MITF – Microphthalmia-associated transcription factor, Homo sapiens

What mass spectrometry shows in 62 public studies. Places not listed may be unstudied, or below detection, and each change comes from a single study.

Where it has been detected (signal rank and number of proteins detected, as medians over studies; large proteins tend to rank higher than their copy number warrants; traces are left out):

K029A cells  no. 1600 of 6600 (1 study)
OMM2.3 cells  no. 1500 of 3300 (1 study)
SK-MEL-239 cells  no. 1800 of 4700 (1 study)
SK-MEL-28 cells  no. 2900 of 11000 (1 study)
WM239A cells  no. 2500 of 7200 (1 study)
451Lu cells  no. 2000 of 4000 (1 study)
A549 cells (Homo sapiens with Influenza A virus)  no. 3100 of 8600 (1 study)
melanoma  no. 2900 of 7300 (1 study)
MelJuSo cells  no. 2800 of 6700 (1 study)
OMM2.5 cells  no. 2100 of 3400 (1 study)
SK-MEL-2 cells  no. 3000 of 6600 (1 study)
UPMM3 cells  no. 2100 of 3200 (1 study)
iPSC-derived macrophages  no. 3300 of 6400 (2 studies, 2500 to 4100)
NCI-H292 cells  no. 3200 of 6000 (1 study)
monocyte-derived macrophages  no. 3400 of 5800 (3 studies, 2700 to 3500)
HEK293T cells  no. 3600 of 6300 (3 studies, 2800 to 5200)
microglia  no. 4100 of 7200 (1 study)
THP-1 cells  no. 4100 of 7100 (1 study)
dermal fibroblasts  no. 4000 of 6300 (2 studies, 2100 to 5800)
SEM cells  no. 4500 of 8100 (1 study)
PANC-1 cells  no. 4600 of 8200 (2 studies, 4500 to 4600)
MEL202 R625G-DEG cells  no. 4500 of 7900 (1 study)
HFFF2 cells  no. 4200 of 6700 (1 study)
A-498 cells  no. 4500 of 7400 (1 study)
SNU-423 cells  no. 4400 of 6600 (1 study)
K562 cells  no. 4900 of 7900 (6 studies, 2700 to 5900)
MDA-MB-231 cells  no. 5500 of 9500 (2 studies, 4500 to 6500)
renal proximal tubular epithelial cells  no. 5100 of 7500 (1 study)
renal proximal tubular epithelial cells (Homo sapiens with BK polyomavirus)  no. 5100 of 7500 (1 study)
ARPE-19 cells  no. 5500 of 8300 (1 study)
lymphoma cell lines  no. 5900 of 9100 (1 study)
HT-29 cells  no. 6100 of 9400 (2 studies, 6100 to 6200)
1321N1 cells  no. 7200 of 11000 (1 study)

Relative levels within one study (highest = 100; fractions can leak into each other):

skin cancer cell lines 100, haematopoietic and lymphoid cancer cell lines 67, kidney cancer cell lines 52, central nervous system cancer cell lines 50, down to thyroid cancer cells 19
HCC1954 cells 100, HCC1937 cells 92, HCC1569 cells 85, BT-549 cells 78, down to LCC2 cells 57
SK-MEL-1 cells 100, G-361 cells 68, SH-4 cells 50, SK-MEL-3 cells 35, down to A375 cells 14
SK-MEL-2 cells 100, K562 cells 38, NCI-H1975 cells 38, NCI-H2030 cells 19
GIN8 cells 100

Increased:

human A431 Sac1-degron cells | 5 µM cvxIAA (3 h) vs DMSO (3 h) | 5.9-fold (n=3)
human HEK293 wild-type cells | hypoxia (1% O2, 1 week) vs normoxia (21% O2) | 1.5-fold (n=3)
human HEK293T cells | cysteine-free medium vs complete medium (24 h) | 1.6-fold (n=4)
human HEK293T cells | MLN4924 vs DMSO in complete medium | 1.8-fold (n=4)
human HEK293T cells | MLN4924 vs DMSO in cysteine-free medium | 2.2-fold (n=4)
proliferative early-passage human IMR90 lung fibroblasts | DMAG-17 (3 days) vs untreated | 3.3-fold (n=3)
human MDA-MB-231 triple-negative breast cancer cells | radioresistant vs parental (radiosensitive) | 1.9-fold (n=3)
human monocyte-derived M1 macrophages (M-CSF differentiated, then LPS and IFN-γ for 2 days) | extracellular ORF8 (48 h) vs mock | 1.7-fold (n=3)
chromatin fraction of human U2OS cells | H2O2 (60 min) vs untreated | 2.2-fold (n=4)

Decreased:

human A549 cells | influenza A virus infection (18 h) vs mock | quantified only in mock (n=3)
CT5-3hTERT cancer-associated fibroblast spheroids | everolimus vs DMSO | 1.7-fold (n=3)
human fibroblast cells | Sendai virus (6 h) vs uninfected | 1.4-fold (n=2)
human fibroblast cells | Sendai virus (8 h) vs uninfected | 1.5-fold (n=2)
human induced pluripotent stem cells 201B7 vs human dermal fibroblasts HDF1388 in culture | iPSC 201B7 vs parental dermal fibroblasts | quantified only in Fibroblasts (n=3)
human K029A melanoma cells | chronic BRAF-inhibitor resistant vs parental, both DMSO-treated | 9.2-fold (n=3)
human MM.1S multiple myeloma cells | E14 (1 µM, 18 h) vs DMSO | 3.5-fold (n=4)
human PC3 cells | compound T (48 h) vs DMSO | 1.6-fold (n=3)
in vitro differentiated human SGBS adipocytes | 10 µM TBBPA vs DMSO (8 days) | 1.7-fold (n=4)

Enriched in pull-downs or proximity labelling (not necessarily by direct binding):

streptavidin pull-downs from human HEK293T cells transiently expressing BirA* fusion proteins | BirA*-PHF21A pull-down vs BirA*-NLS | 7.4-fold (n=3)
streptavidin pull-downs of biotinylated proteins from human HEK293T cells | N-terminal BirA-PAX3-FOXO1 proximity labelling vs BirA alone | quantified only in N-BirA PAX3-FOXO1 (n=4)
streptavidin pull-downs of biotinylated proteins from human HEK293T cells | C-terminal BirA-PAX3-FOXO1 proximity labelling vs BirA alone | quantified only in C-BirA PAX3-FOXO1 (n=4)

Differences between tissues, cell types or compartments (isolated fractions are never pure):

Homo sapiens | HLE cells vs PH5CH hepatocytes | 2.3-fold higher (n=3)

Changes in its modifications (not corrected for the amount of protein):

K128 acetylation (O75030): human HAP1 cells | MS-275 (3 µM, 24 h) vs untreated | 1.4-fold higher (n=3)
K128 acetylation (O75030): human HAP1 cells | HDAC2 knockout with catalytically inactive HDAC2 vs wild type | 2.1-fold higher (n=3)
K128 acetylation (O75030): human HAP1 cells | HDAC3 knockout with catalytically inactive HDAC3 vs wild type | 1.7-fold higher (n=3)
S504 phosphorylation (O75030): human HaCaT cells | 10% serum (10 min) vs untreated | 4.3-fold lower (n=4)
S504 phosphorylation (O75030): human ML-1 cells | 10% serum (10 min) vs untreated | 2.8-fold lower (n=4)